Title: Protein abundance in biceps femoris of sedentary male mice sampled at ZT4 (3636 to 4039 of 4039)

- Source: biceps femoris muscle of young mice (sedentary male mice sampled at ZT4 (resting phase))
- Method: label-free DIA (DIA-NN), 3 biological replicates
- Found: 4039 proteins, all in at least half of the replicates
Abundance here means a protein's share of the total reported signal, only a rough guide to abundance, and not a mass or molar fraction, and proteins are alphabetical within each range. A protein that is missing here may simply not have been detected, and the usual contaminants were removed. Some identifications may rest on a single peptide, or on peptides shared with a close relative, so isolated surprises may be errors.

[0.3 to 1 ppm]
gene	protein id	protein name
Aaas	P58742	Aladin
Aacs	Q9D2R0	Acetoacetyl-CoA synthetase
Afg2b	A0A7N9VSG0	ATPase family gene 2 protein homolog B
Aldh16a1	A0A1B0GSU0	Aldehyde dehydrogenase family 16 member A1
Aldh18a1	Q9Z110	Delta-1-pyrroline-5-carboxylate synthase
Aldh3b2	E9Q3E1	Aldehyde dehydrogenase family 3 member B2
Alg11	Q3TZM9	GDP-Man:Man(3)GlcNAc(2)-PP-Dol alpha-1,2-mannosyltransferase
Ap3d1	O54774	AP-3 complex subunit delta-1
Armh3	Q6PD19	Armadillo-like helical domain-containing protein 3
Bltp3a	B2KF50	Bridge-like lipid transfer protein family member 3A
Bysl	O54825	Bystin
C4bpa	P08607	C4b-binding protein
C6	E9Q6D8	Complement component C6
Capn7	Q9R1S8	Calpain-7
Chtop	Q9CY57	Chromatin target of PRMT1 protein
Ciao1	Q99KN2	Probable cytosolic iron-sulfur protein assembly protein CIAO1
Cirbp	P60824	Cold-inducible RNA-binding protein
Cmtr1	Q9DBC3	Cap-specific mRNA (nucleoside-2'-O-)-methyltransferase 1
Cnot4	Q8BT14	CCR4-NOT transcription complex subunit 4
Cntfr	O88507	Ciliary neurotrophic factor receptor subunit alpha
Col4a5	Q80V57	Col4a5 protein
Creb1	Q01147	Cyclic AMP-responsive element-binding protein 1
Ctnnbl1	Q9CWL8	Beta-catenin-like protein 1
Cuedc1	Q8R3V6	CUE domain-containing protein 1
Cybb	Q61093	NADPH oxidase 2
Dgkz	Q80UP3	Diacylglycerol kinase zeta
Dock9	Q8BIK4	Dedicator of cytokinesis protein 9
Dpp4	P28843	Dipeptidyl peptidase 4
Ecm1	F8WI14	Extracellular matrix protein 1
Elmo1	Q8BPU7	Engulfment and cell motility protein 1
Ero1a	Q8R180	ERO1-like protein alpha
Exoc6	Q8R313	Exocyst complex component 6
Fam98a	Q3TJZ6	Protein FAM98A
Fam98c	E9PYD1	Family with sequence similarity 98, member C
Fau	A0A494BBA8	FAU ubiquitin like and ribosomal protein S30 fusion
Fbln1	Q08879	Fibulin-1
Fbxo22	Q78JE5	F-box only protein 22
Gab1	Q9QYY0	GRB2-associated-binding protein 1
Gemin5	Q8BX17	Gem-associated protein 5
Gipc1	Q9Z0G0	PDZ domain-containing protein GIPC1
Golph3	Q9CRA5	Golgi phosphoprotein 3
Golt1b	Q9CR60	Vesicle transport protein GOT1B
Hax1	O35387	HCLS1-associated protein X-1
Hectd3	Q3U487	E3 ubiquitin-protein ligase HECTD3
Hlcs	Q920N2	Biotin--protein ligase
Hs1bp3	Q3TC93	HCLS1-binding protein 3
Icam1	P13597	Intercellular adhesion molecule 1
Ifi35	Q9D8C4	Interferon-induced 35 kDa protein homolog
Kifbp	Q6ZPU9	KIF-binding protein
Lipt1	Q8VCM4	Lipoyl amidotransferase LIPT1, mitochondrial
Lmf1	Q3U3R4	Lipase maturation factor 1
Lpgat1	Q91YX5	Acyl-CoA:lysophosphatidylglycerol acyltransferase 1
Lrba	A0A0A6YXL6	Lipopolysaccharide-responsive and beige-like anchor protein
Lrrc2	Q8VDB8	Leucine-rich repeat-containing protein 2
Lxn	P70202	Latexin
Lysmd1	Q9D0E3	LysM and putative peptidoglycan-binding domain-containing protein 1
Mbl2	P41317	Mannose-binding protein C
Mettl22	Q8R1C6	Methyltransferase-like protein 22
Mfsd3	Q5U419	Major facilitator superfamily domain-containing protein 3
Mrc2	Q64449	C-type mannose receptor 2
Mrpl16	Q99N93	Large ribosomal subunit protein uL16m
Mrps18b	Q99N84	Small ribosomal subunit protein mS40
Mtpap	Q9D0D3	Poly(A) RNA polymerase, mitochondrial
Ncbp2as2	A0A0J9YTR2	Ncbp2 antisense 2 (head to head)
Nsdhl	Q9R1J0	Sterol-4-alpha-carboxylate 3-dehydrogenase, decarboxylating
Nubp1	Q9R060	Cytosolic Fe-S cluster assembly factor NUBP1
Nubp2	Q9R061	Cytosolic Fe-S cluster assembly factor NUBP2
Nup35	Q8R4R6	Nucleoporin NUP35
Palm	Q9Z0P4	Paralemmin-1
Pars2	Q8CFI5	Probable proline--tRNA ligase, mitochondrial
Pdxdc1	Q99K01	Pyridoxal-dependent decarboxylase domain-containing protein 1
Pdxp	P60487	Chronophin
Pet117	P0DJF2	Protein PET117 homolog, mitochondrial
Pex7	P97865	Peroxisomal targeting signal 2 receptor
Pfn3	Q9DAD6	Profilin-3
Pi16	Q9ET66	Peptidase inhibitor 16
Pkig	O70139	cAMP-dependent protein kinase inhibitor gamma
Pkn1	P70268	Serine/threonine-protein kinase N1
Pld4	Q8BG07	5'-3' exonuclease PLD4
Ppp1r11	A5A4Y9	E3 ubiquitin-protein ligase PPP1R11
Prpf38a	Q4FK66	Pre-mRNA-splicing factor 38A
Prrc2a	Q7TSC1	Protein PRRC2A
Psmg2	Q9EST4	Proteasome assembly chaperone 2
Ptcd2	Q8R3K3	Pentatricopeptide repeat-containing protein 2, mitochondrial
Ptpn23	Q6PB44	Tyrosine-protein phosphatase non-receptor type 23
Q9CWB7	Q9CWB7	Glutaredoxin-like protein C5orf63 homolog
Retreg3	Q9CQV4	Reticulophagy regulator 3
Rnf170	Q8CBG9	E3 ubiquitin-protein ligase RNF170
Rxrg	P28705	Retinoic acid receptor RXR-gamma
Sacs	Q9JLC8	Sacsin
Scarb2	O35114	Lysosome membrane protein 2
Scyl1	Q9EQC5	N-terminal kinase-like protein
Sdhaf1	Q3U276	Succinate dehydrogenase assembly factor 1, mitochondrial
Sf3a1	Q8K4Z5	Splicing factor 3A subunit 1
Slc25a10	Q9QZD8	Mitochondrial dicarboxylate carrier
Smad1	P70340	Mothers against decapentaplegic homolog 1
Smad2	Q62432	Mothers against decapentaplegic homolog 2
Sphk2	Q9JIA7	Sphingosine kinase 2
Srp14	P16254	Signal recognition particle 14 kDa protein
Srpk3	Q9Z0G2	SRSF protein kinase 3
Ssu72	Q9CY97	RNA polymerase II subunit A C-terminal domain phosphatase SSU72
Susd2	Q9DBX3	Sushi domain-containing protein 2
Tarbp2	P97473	RISC-loading complex subunit TARBP2
Tbc1d9b	Q5SVR0	TBC1 domain family member 9B
Timm22	E9PXB9	Translocase of inner mitochondrial membrane 22
Tmbim6	Q9D2C7	Bax inhibitor 1
Tmem63b	Q3TWI9	Mechanosensitive cation channel TMEM63B
Trappc12	Q8K2L8	Trafficking protein particle complex subunit 12
Trim12c	D3Z3L3	Tripartite motif-containing 12C
Trim3	Q9R1R2	Tripartite motif-containing protein 3
Trim63	B9EJZ0	Tripartite motif-containing 63
Ubac2	Q8R1K1	Ubiquitin-associated domain-containing protein 2
Ubr2	Q6WKZ8	E3 ubiquitin-protein ligase UBR2
Ubxn4	A0A0R4J078	UBX domain-containing protein 4
Umad1	E0CX23	UMAP1-MVP12 associated (UMA) domain containing 1
Washc2	Q6PGL7	WASH complex subunit 2
Wbp11	Q923D5	WW domain-binding protein 11
Xrcc6	A0A0R4J187	X-ray repair cross-complementing protein 6

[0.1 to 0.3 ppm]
gene	accession	description
6030458C11Rik	A0A2I3BRJ4	RIKEN cDNA 6030458C11 gene
Abca8b	Q8K440	ABC-type organic anion transporter ABCA8B
Acsf2	Q8VCW8	Medium-chain acyl-CoA ligase ACSF2, mitochondrial
Actr3b	Q641P0	Actin-related protein 3B
Acy3	Q91XE4	N-acyl-aromatic-L-amino acid amidohydrolase (carboxylate-forming)
Adam9	Q61072	Disintegrin and metalloproteinase domain-containing protein 9
Agap3	Q8VHH5	Arf-GAP with GTPase, ANK repeat and PH domain-containing protein 3
Agps	Q8C0I1	Alkyldihydroxyacetonephosphate synthase, peroxisomal
Agtpbp1	Q641K1	Cytosolic carboxypeptidase 1
Ahsa2	F6S1R2	AHA1, activator of heat shock protein ATPase 2
Amdhd2	Q8JZV7	N-acetylglucosamine-6-phosphate deacetylase
Ankrd23	Q812A3	Ankyrin repeat domain-containing protein 23
Aqp4	P55088	Aquaporin-4
Aqp7	O54794	Aquaporin-7
Arap1	Q4LDD4	Arf-GAP with Rho-GAP domain, ANK repeat and PH domain-containing protein 1
Atg12	Q9CQY1	Ubiquitin-like protein ATG12
Bcas1	Q80YN3	Breast carcinoma-amplified sequence 1 homolog
Borcs6	Q9D6W8	BLOC-1-related complex subunit 6
Casp7	P97864	Caspase-7
Ccdc50	Q810U5	Coiled-coil domain-containing protein 50
Ccz1	Q8C1Y8	Vacuolar fusion protein CCZ1 homolog
Cep68	Q8C0D9	Centrosomal protein of 68 kDa
Cers1	P27545	Ceramide synthase 1
Chid1	Q922Q9	Chitinase domain-containing protein 1
Clcn7	O70496	H(+)/Cl(-) exchange transporter 7
Clns1a	Q61189	Methylosome subunit pICln
Cnrip1	Q5M8N0	CB1 cannabinoid receptor-interacting protein 1
Col5a1	O88207	Collagen alpha-1(V) chain
Col5a2	Q3U962	Collagen alpha-2(V) chain
Cpne2	P59108	Copine-2
Creg1	O88668	Protein CREG1
Csk	P41241	Tyrosine-protein kinase CSK
Ctbs	Q8R242	Di-N-acetylchitobiase
Cuta	Q9CQ89	Protein CutA
Ddx23	D3Z0M9	Probable ATP-dependent RNA helicase DDX23
Ddx39a	Q8VDW0	ATP-dependent RNA helicase DDX39A
Dennd10	Q9D8N2	DENN domain-containing protein 10
Dennd4b	Q3U1Y4	DENN domain-containing protein 4B
Dnajb6	O54946	DnaJ homolog subfamily B member 6
Dvl1	P51141	Segment polarity protein dishevelled homolog DVL-1
Efemp1	Q8BPB5	EGF-containing fibulin-like extracellular matrix protein 1
Elp4	Q9ER73	Elongator complex protein 4
Emilin2	Q8K482	EMILIN-2
Eng	Q63961	Endoglin
Erh	P84089	Enhancer of rudimentary homolog
Exosc6	Q8BTW3	Exosome complex component MTR3
Faf2	Q3TDN2	FAS-associated factor 2
Fam120b	Q6RI63	Constitutive coactivator of peroxisome proliferator-activated receptor gamma
Fbxo3	Q9DC63	F-box only protein 3
Fbxo7	Q3U7U3	F-box only protein 7
Fgf13	P70377	Fibroblast growth factor 13
Fhod3	Q76LL6	FH1/FH2 domain-containing protein 3
Fkbp15	Q6P9Q6	FK506-binding protein 15
Fmc1	Q9CR13	Protein FMC1 homolog
Fuom	Q8R2K1	Fucose mutarotase
Gm2663	F6R7E8	Predicted gene 2663
Gnai3	Q9DC51	Guanine nucleotide-binding protein G(i) subunit alpha-3
Gnb4	P29387	Guanine nucleotide-binding protein subunit beta-4
Gpld1	O70362	Phosphatidylinositol-glycan-specific phospholipase D
Gstt2	Q61133	Glutathione S-transferase theta-2
Hdgfl2	Q3UMU9	Hepatoma-derived growth factor-related protein 2
Heatr3	Q8BQM4	HEAT repeat-containing protein 3
Hmgn3	Q9DCB1	High mobility group nucleosome-binding domain-containing protein 3
Il6st	Q00560	Interleukin-6 receptor subunit beta
Ipo11	Q8K2V6	Importin-11
Iqgap2	Q3UQ44	Ras GTPase-activating-like protein IQGAP2
Irga8	U5NJE8	Immunity-related GTPase family member a8
Klc4	Q9DBS5	Kinesin light chain 4
Kyat1	Q8BTY1	Kynurenine--oxoglutarate transaminase 1
Limd1	Q9QXD8	LIM domain-containing protein 1
Lrrn4cl	Q3TYX2	LRRN4 C-terminal-like protein
Lsm14a	Q8K2F8	Protein LSM14 homolog A
Lsmem1	Q3UQS2	Leucine-rich single-pass membrane protein 1
Mad2l1bp	Q9DCX1	MAD2L1-binding protein
Man2b2	O54782	Epididymis-specific alpha-mannosidase
Map4k5	Q8BPM2	Mitogen-activated protein kinase kinase kinase kinase 5
Map6	Q7TSJ2	Microtubule-associated protein 6
Mfsd10	Q9D2V8	Major facilitator superfamily domain-containing protein 10
Mif4gd	Q3UBZ5	MIF4G domain-containing protein
Mios	Q8VE19	GATOR2 complex protein MIOS
Mocs3	A2BDX3	Adenylyltransferase and sulfurtransferase MOCS3
Mon1a	Q6PDG8	Vacuolar fusion protein MON1 homolog A
Mrpl34	Q99N91	Large ribosomal subunit protein bL34m
Mrps21	P58059	Small ribosomal subunit protein bS21m
mt-Nd2	P03893	NADH-ubiquinone oxidoreductase chain 2
Mup20	Q5FW60	Major urinary protein 20
Myg1	Q9JK81	MYG1 exonuclease
Naa30	Q8CES0	N-alpha-acetyltransferase 30
Naa35	Q6PHQ8	N-alpha-acetyltransferase 35, NatC auxiliary subunit
Naaa	Q9D7V9	N-acylethanolamine-hydrolyzing acid amidase
Nckipsd	Q9ESJ4	NCK-interacting protein with SH3 domain
Necap1	Q9CR95	Adaptin ear-binding coat-associated protein 1
Nfyc	P70353	Nuclear transcription factor Y subunit gamma
P4ha2	Q60716	Prolyl 4-hydroxylase subunit alpha-2
Pafah1b3	Q61205	Platelet-activating factor acetylhydrolase IB subunit alpha1
Pcsk6	E9Q4D0	Proprotein convertase subtilisin/kexin type 6
Pde4dip	Q80YT7	Myomegalin
Pex10	B1AUE5	Peroxisome biogenesis factor 10
Pfas	Q5SUR0	Phosphoribosylformylglycinamidine synthase
Pgap1	Q3UUQ7	GPI inositol-deacylase
Pgk2	P09041	Phosphoglycerate kinase 2
Pgs1	Q8BHF7	CDP-diacylglycerol--glycerol-3-phosphate 3-phosphatidyltransferase, mitochondrial
Phaf1	Q922R1	Phagosome assembly factor 1
Pla2g12a	Q9EPR2	Group XIIA secretory phospholipase A2
Pla2g15	Q8VEB4	Lysosomal phospholipase A and acyltransferase
Pla2g6	P97819	85/88 kDa calcium-independent phospholipase A2
Pnkd	A0A0R4J1J1	Paroxysmal nonkinesiogenic dyskinesia
Polr1c	P52432	DNA-directed RNA polymerases I and III subunit RPAC1
Pon1	P52430	Serum paraoxonase/arylesterase 1
Ppm1j	Q149T7	Protein phosphatase 1J
Prrc2c	Q3TLH4	Protein PRRC2C
Ptbp2	Q91Z31	Polypyrimidine tract-binding protein 2
Pycard	Q9EPB4	Apoptosis-associated speck-like protein containing a CARD
Rasa1	E9PYG6	Ras GTPase-activating protein 1
Rbm8a	A0A0G2JEA9	RNA-binding protein 8A
Rdh11	Q9QYF1	Retinol dehydrogenase 11
Rnase4	Q9JJH1	Ribonuclease 4
Rnf25	Q9QZR0	E3 ubiquitin-protein ligase RNF25
Saysd1	Q8K190	SAYSvFN domain-containing protein 1
Sbspon	Q3UPR9	Somatomedin-B and thrombospondin type-1 domain-containing protein
Sf3b5	Q923D4	Splicing factor 3B subunit 5
Shc1	P98083	SHC-transforming protein 1
Shoc2	O88520	Leucine-rich repeat protein SHOC-2
Slain2	Q8CI08	SLAIN motif-containing protein 2
Slc35b2	Q91ZN5	Adenosine 3'-phospho 5'-phosphosulfate transporter 1
Slc38a4	Q8R1S9	Sodium-coupled neutral amino acid transporter 4
Smap1	Q91VZ6	Stromal membrane-associated protein 1
Srp19	Q9D104	Signal recognition particle 19 kDa protein
Srpx	Q9R0M3	Sushi-repeat-containing protein SRPX
Srr	Q9QZX7	Serine racemase
Stab1	E5RKB6	Stabilin-1
Styx	Q60969	Serine/threonine/tyrosine-interacting protein
Syap1	Q9D5V6	Synapse-associated protein 1
Tax1bp3	Q9DBG9	Tax1-binding protein 3
Tcea3	P23881	Transcription elongation factor A protein 3
Tfeb	Q9R210	Transcription factor EB
Timm17a	Q9Z0V8	Mitochondrial import inner membrane translocase subunit Tim17-A
Tjap1	Q9DCD5	Tight junction-associated protein 1
Tmem100	Q9CQG9	Transmembrane protein 100
Tmem120a	Q8C1E7	Transmembrane protein 120A
Tmem259	Q8CIV2	Membralin
Tmem63a	Q91YT8	Mechanosensitive cation channel TMEM63A
Tpd52l1	O54818	Tumor protein D53
Trf	F7BAE9	Transferrin
Tsc2	A0A2I3BPP1	Tuberin
Tsen15	G3X8S8	tRNA-splicing endonuclease subunit SEN15
Tsen34	Q8BMZ5	tRNA-splicing endonuclease subunit Sen34
Txnrd3	Q99MD6	Thioredoxin reductase 3
Uba5	Q8VE47	Ubiquitin-like modifier-activating enzyme 5
Ubqln2	Q9QZM0	Ubiquilin-2
Upf2	A2AT37	Regulator of nonsense transcripts 2
Usp12	Q9D9M2	Ubiquitin carboxyl-terminal hydrolase 12
Usp25	P57080	Ubiquitin carboxyl-terminal hydrolase 25
Usp38	Q8BW70	Ubiquitin carboxyl-terminal hydrolase 38
Vamp3	P63024	Vesicle-associated membrane protein 3
Vps33a	Q9D2N9	Vacuolar protein sorting-associated protein 33A
Vps35l	Q8BWQ6	VPS35 endosomal protein-sorting factor-like
Washc5	Q8C2E7	WASH complex subunit 5
Wasl	Q91YD9	Actin nucleation-promoting factor WASL
Wdr44	Q6NVE8	WD repeat-containing protein 44
Ybx2	B2RUF0	Y box protein 2
Yif1a	Q91XB7	Protein YIF1A
Yrdc	Q3U5F4	Threonylcarbamoyl-AMP synthase
Znf428	Q8C1M2	Zinc finger protein 428
Zw10	O54692	Centromere/kinetochore protein zw10 homolog

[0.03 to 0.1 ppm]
gene	accession	protein name
2310022A10Rik	A0A087WRI8	Uncharacterized protein C19orf47 homolog
Aars2	Q14CH7	Alanine--tRNA ligase, mitochondrial
Adamtsl5	D3Z689	ADAMTS-like 5
Adissp	Q9D1K7	Adipose-secreted signaling protein
Akap6	E9Q9K8	A-kinase anchor protein 6
Ankrd40	Q5SUE8	Ankyrin repeat domain-containing protein 40
Ap5z1	Q3U829	AP-5 complex subunit zeta-1
Armc10	Q9D0L7	Armadillo repeat-containing protein 10
B4galt1	P15535	Beta-1,4-galactosyltransferase 1
Bcas3	Q8CCN5	BCAS3 microtubule associated cell migration factor
Casp12	O08736	Caspase-12
Ccdc9b	A3KGF9	Coiled-coil domain-containing protein 9B
Cd82	P40237	CD82 antigen
Coa6	Q8BGD8	Cytochrome c oxidase assembly factor 6 homolog
Commd6	Q3V4B5	COMM domain-containing protein 6
Commd9	Q8K2Q0	COMM domain-containing protein 9
Cpt1a	P97742	Carnitine O-palmitoyltransferase 1, liver isoform
Ctps2	P70303	CTP synthase 2
Dhodh	O35435	Dihydroorotate dehydrogenase (quinone), mitochondrial
Dis3	Q9CSH3	Exosome complex exonuclease RRP44
Dnajc16	Q80TN4	DnaJ homolog subfamily C member 16
Dock1	Q8BUR4	Dedicator of cytokinesis protein 1
Dph3	Q8K0W9	Diphthamide biosynthesis protein 3
Efnb1	P52795	Ephrin-B1
Endod1	Q8C522	Endonuclease domain-containing 1 protein
Epb42	P49222	Protein 4.2
F12	Q80YC5	Coagulation factor XII
Fyttd1	Q91Z49	UAP56-interacting factor
gag-pol	A0A346I7J8	Putative gag-pol protein
Gga2	Q6P5E6	ADP-ribosylation factor-binding protein GGA2
Gnai1	B2RSH2	Guanine nucleotide-binding protein G(i) subunit alpha-1
Gpatch11	Q3UFS4	G patch domain-containing protein 11
Haghl	Q9DB32	Hydroxyacylglutathione hydrolase-like protein
Hycc1	Q6P9N1	Hyccin
I0C0044D17Rik	A6PWL3	RIKEN cDNA I0C0044D17 gene
Ighv4-1	A0A075B5R5	Immunoglobulin heavy variable 4-1
Il16	O54824	Pro-interleukin-16
Jak1	B1ASP2	Tyrosine-protein kinase
Kcnc4	Q8R1C0	Voltage-gated potassium channel KCNC4
Larp4	Q8BWW4	La-related protein 4
Lig3	P97386	DNA ligase 3
Lrrc30	Q3UV48	Leucine-rich repeat-containing protein 30
Manbal	Q9D8X0	Protein MANBAL
Mcl1	P97287	Induced myeloid leukemia cell differentiation protein Mcl-1 homolog
Mef2d	Q63943	Myocyte-specific enhancer factor 2D
Mical3	Q8CJ19	[F-actin]-monooxygenase MICAL3
Mief1	Q8BGV8	Mitochondrial dynamics protein MID51
Mt1	P02802	Metallothionein-1
Mt2	P02798	Metallothionein-2
Mtmr9	Q9Z2D0	Myotubularin-related protein 9
Neu1	O35657	Sialidase-1
Nfkb2	Q9WTK5	Nuclear factor NF-kappa-B p100 subunit
Nhp2	Q9CRB2	H/ACA ribonucleoprotein complex subunit 2
Nmnat1	Q9EPA7	Nicotinamide/nicotinic acid mononucleotide adenylyltransferase 1
Pik3ca	P42337	Phosphatidylinositol 4,5-bisphosphate 3-kinase catalytic subunit alpha isoform
Plod1	Q9R0E2	Procollagen-lysine,2-oxoglutarate 5-dioxygenase 1
Pomp	Q9CQT5	Proteasome maturation protein
Ppp2r2d	Q925E7	Serine/threonine-protein phosphatase 2A 55 kDa regulatory subunit B delta isoform
Ptgfrn	Q9WV91	Prostaglandin F2 receptor negative regulator
Rbm15	Q0VBL3	RNA-binding protein 15
Rbm39	Q8VH51	RNA-binding protein 39
Rgs10	Q9CQE5	Regulator of G-protein signaling 10
Rpap3	Q9D706	RNA polymerase II-associated protein 3
Rpusd4	Q9CWX4	Pseudouridylate synthase RPUSD4, mitochondrial
Sft2d2	Q8VD57	Vesicle transport protein SFT2B
Sfxn1	Q99JR1	Sideroflexin-1
Slc25a26	Q5U680	Mitochondrial S-adenosylmethionine carrier protein
Slc25a40	Q8BGP6	Mitochondrial glutathione transporter SLC25A40
Smim12	Q78RX3	Small integral membrane protein 12
Spink1	P09036	Serine protease inhibitor Kazal-type 1
Spryd7	Q3TFQ1	SPRY domain-containing protein 7
Syngr2	H3BJ78	Synaptogyrin 2
Tbc1d13	Q8R3D1	TBC1 domain family member 13
Tbx15	O70306	T-box transcription factor TBX15
Thg1l	Q9CY52	Probable tRNA(His) guanylyltransferase
Timm10b	Q9WV96	Mitochondrial import inner membrane translocase subunit Tim10 B
Tmem19	Q91W52	Transmembrane protein 19
Trim32	Q8CH72	E3 ubiquitin-protein ligase TRIM32
Tsc22d4	Q9EQN3	TSC22 domain family protein 4
Tubgcp2	Q3TIB7	Gamma-tubulin complex component
U2af1	Q9D883	Splicing factor U2AF 35 kDa subunit
Ube2j1	Q9JJZ4	Ubiquitin-conjugating enzyme E2 J1
Uqcc4	Q6RUT7	Ubiquinol-cytochrome c reductase complex assembly factor 4
Urgcp	Q5NCI0	Up-regulator of cell proliferation
Ythdf3	Q8BYK6	YTH domain-containing family protein 3
Zdhhc5	Q8VDZ4	Palmitoyltransferase ZDHHC5

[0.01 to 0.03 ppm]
gene	accession	protein name
Agfg2	Q80WC7	Arf-GAP domain and FG repeat-containing protein 2
Cpd	O89001	Carboxypeptidase D
Ctdp1	Q7TSG2	RNA polymerase II subunit A C-terminal domain phosphatase
Fbxl4	Q8BH70	F-box/LRR-repeat protein 4
Fhip2a	Q8CDM8	FHF complex subunit HOOK interacting protein 2A
Fig4	Q91WF7	Polyphosphoinositide phosphatase
Hfe	P70387	Hereditary hemochromatosis protein homolog
Icam2	P35330	Intercellular adhesion molecule 2
Kif21a	Q9QXL2	Kinesin-like protein KIF21A
Maea	Q4VC33	E3 ubiquitin-protein transferase MAEA
Mafg	O54790	Transcription factor MafG
Mlxipl	Q99MZ3	Carbohydrate-responsive element-binding protein
Mtmr6	Q8VE11	Phosphatidylinositol-3,5-bisphosphate 3-phosphatase MTMR6
Nherf1	P70441	Na(+)/H(+) exchange regulatory cofactor NHE-RF1
Nup37	Q9CWU9	Nucleoporin Nup37
Ostm1	Q8BGT0	Osteopetrosis-associated transmembrane protein 1
Phactr4	Q501J7	Phosphatase and actin regulator 4
Rab24	P35290	Ras-related protein Rab-24
Rabgap1	A2AWA9	Rab GTPase-activating protein 1
Rbm17	Q8JZX4	Splicing factor 45
Reps1	O54916	RalBP1-associated Eps domain-containing protein 1
Rex1bd	Q9CYZ6	Required for excision 1-B domain-containing protein
Smpdl3b	P58242	Acid sphingomyelinase-like phosphodiesterase 3b
Tbc1d5	Q80XQ2	TBC1 domain family member 5
Tdrkh	Q80VL1	Tudor and KH domain-containing protein
Tmem263	Q9DAM7	Transmembrane protein 263
Ttc33	Q9D6K7	Tetratricopeptide repeat protein 33
Vps37a	Q8CHS8	Vacuolar protein sorting-associated protein 37A
Zfand2b	Q91X58	AN1-type zinc finger protein 2B

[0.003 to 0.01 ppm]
gene name	accession	protein
Aida	Q8C4Q6	Axin interactor, dorsalization-associated protein
Cdc123	Q8CII2	Translation initiation factor eIF2 assembly protein
Cnnm3	Q32NY4	Metal transporter CNNM3
Creld2	Q9CYA0	Protein disulfide isomerase Creld2
Gltp	Q9JL62	Glycolipid transfer protein
Gmpr2	Q99L27	GMP reductase 2